== Gallus gallus LIMD2 (LIM domain containing 2) ==

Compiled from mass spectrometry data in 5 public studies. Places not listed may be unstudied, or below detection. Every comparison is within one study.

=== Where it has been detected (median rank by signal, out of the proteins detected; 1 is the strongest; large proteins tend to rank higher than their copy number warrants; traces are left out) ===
* DT40 cells  rank 1000 of 5100 (2 studies, 990 to 1000)
* bursa of Fabricius (Gallus gallus with Reticuloendotheliosis virus)  rank 1300 of 5600 (1 study)
* chondrogenic micromass culture  rank 3700 of 5900 (1 study)
* brain  rank 4300 of 6300 (1 study)

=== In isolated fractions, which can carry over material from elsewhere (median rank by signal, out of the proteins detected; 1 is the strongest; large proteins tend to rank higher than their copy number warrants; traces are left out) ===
* DT40 cells, chromatin  rank 920 of 4200 (1 study)

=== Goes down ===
* day 15 vs day 1 of chondrogenic culture [chondrogenic micromass cultures from chicken embryonic limb bud chondroprogenitor cells]: quantified only in Day 1 (n=3)